Itih3, Inter-alpha-trypsin inhibitor heavy chain H3, Rattus norvegicus

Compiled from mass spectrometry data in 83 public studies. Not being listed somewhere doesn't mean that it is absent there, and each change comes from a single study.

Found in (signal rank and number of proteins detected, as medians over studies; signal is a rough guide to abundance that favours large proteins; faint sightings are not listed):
tendon	rank 22 of 220 (1 study)
blood plasma	rank 24 of 230 (3 studies, 23 to 41)
blood serum	rank 44 of 660 (2 studies, 31 to 57)
cerebrospinal fluid	rank 70 of 730 (2 studies, 48 to 91)
left atrium	rank 380 of 5600 (1 study)
skin	rank 140 of 780 (1 study)
right atrium	rank 400 of 5700 (1 study)
periodontal ligament	rank 79 of 190 (1 study)
cochlea	rank 280 of 2000 (1 study)
blood	rank 230 of 1400 (1 study)
ovary	rank 330 of 2400 (1 study)
left ventricle	rank 520 of 5400 (1 study)
bronchoalveolar lavage fluid	rank 150 of 470 (1 study)
spinal dorsal horn	rank 340 of 1700 (1 study)
lung	rank 660 of 5100 (3 studies, 430 to 720)
nucleus accumbens	rank 720 of 5900 (2 studies, 340 to 1100)
trigeminal ganglion	rank 670 of 4800 (1 study)
medial prefrontal cortex	rank 700 of 4500 (1 study)
medial amygdala	rank 710 of 4500 (1 study)
right ventricle	rank 610 of 3200 (2 studies, 550 to 660)
submandibular gland	rank 740 of 4700 (1 study)
lateral septum	rank 680 of 3800 (1 study)
biotube graft	rank 460 of 1600 (1 study)
spinal cord	rank 900 of 5500 (4 studies, 640 to 1300)
heart	rank 700 of 3200 (10 studies, middle half 570 to 830)
cerebral cortex	rank 830 of 3900 (1 study)
heart ventricle	rank 700 of 2100 (1 study)
heart left ventricle	rank 860 of 3300 (5 studies, 460 to 1300)
neurointermediate lobe of pituitary	rank 1400 of 7400 (2 studies, 1200 to 1700)
neocortex	rank 990 of 3300 (1 study)
skeletal muscle	rank 920 of 2600 (2 studies, 910 to 940)
heart primordium	rank 1500 of 7200 (1 study)
liver	rank 1100 of 3300 (12 studies, middle half 910 to 1400)
visual cortex	rank 860 of 1900 (1 study)
testis	rank 1100 of 3000 (4 studies, 890 to 2200)
plantaris muscle	rank 670 of 1100 (1 study)
liver microtissues	rank 600 of 880 (1 study)
spleen	rank 1100 of 2600 (1 study)
brain	rank 1100 of 3000 (8 studies, middle half 870 to 1400)
cerebellar white matter	rank 1600 of 4900 (1 study)
kidney	rank 1400 of 4000 (6 studies, 1300 to 3400)
hippocampus	rank 1500 of 4200 (8 studies, middle half 1000 to 1700)
frontal cortex	rank 1800 of 5800 (2 studies, 1000 to 2500)
muscle	rank 930 of 1400 (1 study)
urine	rank 1100 of 1900 (1 study)
primary hepatocytes	rank 1200 of 2200 (1 study)
primitive heart tube	rank 2200 of 7100 (1 study)
cerebellum molecular layer	rank 1900 of 5100 (1 study)
thymus	rank 1900 of 3800 (1 study)
prostate	rank 2100 of 3900 (1 study)
glomerulus	rank 3000 of 6200 (1 study)
kidney tubules	rank 4000 of 5900 (1 study)

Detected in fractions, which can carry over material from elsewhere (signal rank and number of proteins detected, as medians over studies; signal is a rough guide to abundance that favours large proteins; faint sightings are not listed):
primary hepatocytes, culture medium	rank 92 of 720 (1 study)
blood plasma, depleted of abundant proteins	rank 65 of 270 (3 studies, 38 to 76)

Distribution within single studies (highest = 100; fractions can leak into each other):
heart 100, lung 52, liver 38, testis 35, down to kidney 18
lung 100, skeletal muscle 41, kidney 28, testis 14

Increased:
Walker 256 tumour-bearing vs healthy control, both sedentary, in blood serum of adult rats: 1.5-fold (n=5)
trained Walker 256 tumour-bearing vs healthy sedentary control, in blood serum of adult rats: 1.9-fold (n=5)
bile acid diet (1% w/w, 10 days) vs control diet, in colonic epithelial cells isolated from male Wistar Munich rats: 1.4-fold (n=5)
4 h after 13.5 min ischemia-reperfusion vs early time point, without preconditioning, in left ventricular myocardium of adult male Sprague-Dawley rats: 2.3-fold (n=8)
NHE6 knockout vs wild type, in hippocampus of 8.5-month-old male rats: 1.9-fold (n=7)
3 h after oleic acid vs before treatment, in lung tissue of rats: 5.5-fold (n=3)
6 h after oleic acid vs before treatment, in lung tissue of rats: 3.8-fold (n=3)
24 h after oleic acid vs before treatment, in lung tissue of rats: 1.8-fold (n=3)
cryoapplication spinal cord injury site vs intact (15 h), in spinal cord of adult Sprague-Dawley rats: 2.2-fold (n=2)

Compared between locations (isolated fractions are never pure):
defect callus with scaffold vs contralateral bone, non-diabetic rats, 21 days, in femoral bone tissue of rats: 1.4-fold higher (n=4)
defect callus with scaffold vs contralateral bone, diabetic rats, 21 days, in femoral bone tissue of rats: 1.7-fold higher (n=4)
kidney vs lung, in Rattus norvegicus: 2.6-fold lower (n=8, technical repeats)
tubules vs glomeruli, after ex vivo perifusion, in Rattus norvegicus: 2.7-fold lower (n=3)
lung vs kidney, in Rattus norvegicus: 3.3-fold higher (n=4)
skeletal muscle vs liver, both fresh frozen, in Rattus norvegicus: 2.1-fold lower (n=4)
skeletal muscle vs heart, in Rattus norvegicus: 3.3-fold lower (n=8, technical repeats)
leg muscle vs kidney, in Rattus norvegicus: 1.6-fold higher (n=4)
testis vs kidney, in Rattus norvegicus: 1.9-fold lower (n=4)